## pstS (Phosphate-binding protein PstS), Pseudomonas putida [Q88C54]

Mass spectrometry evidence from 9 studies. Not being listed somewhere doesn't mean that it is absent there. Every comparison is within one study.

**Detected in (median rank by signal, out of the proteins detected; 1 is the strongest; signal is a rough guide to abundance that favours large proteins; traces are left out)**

• cultured cells: #1200 of 2100 (9 studies, middle half 960 to 1200)

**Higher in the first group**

• isoprenol vs no isoprenol, in Pseudomonas putida KT2440 strain HGL0496 cultured in M9 glucose medium: 3.8-fold (n=3)
• isoprenol vs no isoprenol, in Pseudomonas putida KT2440 strain HGL0500 cultured in M9 glucose medium: 3.6-fold (n=3)
• isoprenol vs no isoprenol, in Pseudomonas putida KT2440 strain HGL0638 cultured in M9 glucose medium: 2.4-fold (n=3)
• 48 h vs 8 h in tubes, in Pseudomonas putida KT2440 engineered strain 2595: 3.7-fold (n=3)
• CRISPRi of PP_0812, PP_0815 vs control strain, in Pseudomonas putida KT2440 isoprenol-producing CRISPRi strains: 2.1-fold (n=3)
• CRISPRi PP_0368+PP_0751+PP_0812+PP_0815 vs control strain, in Pseudomonas putida KT2440 CRISPRi strains engineered for isoprenol production: 2.1-fold (n=3)
• CRISPRi PP_0368+PP_0812+PP_0813+PP_0815 vs control strain, in Pseudomonas putida KT2440 CRISPRi strains engineered for isoprenol production: 2.3-fold (n=3)
• CRISPRi PP_0813+PP_0814+PP_0815 vs control strain, in Pseudomonas putida KT2440 CRISPRi strains engineered for isoprenol production: 2.2-fold (n=3)

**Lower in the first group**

• 48 h vs 8 h in deepwell plates, in Pseudomonas putida KT2440 engineered strain 2595: quantified only in deepwell 8 h (n=3)
• CRISPRi PP_0812+PP_2136 vs control strain, in Pseudomonas putida KT2440 CRISPRi strains engineered for isoprenol production: 2.5-fold (n=3)
• 0.5 uM PQQ vs DMSO, start-phase culture, in Pseudomonas putida KT2440 cells: 2.1-fold (n=4)
• 50 uM PQQ vs DMSO, start-phase culture, in Pseudomonas putida KT2440 cells: 4.8-fold (n=4)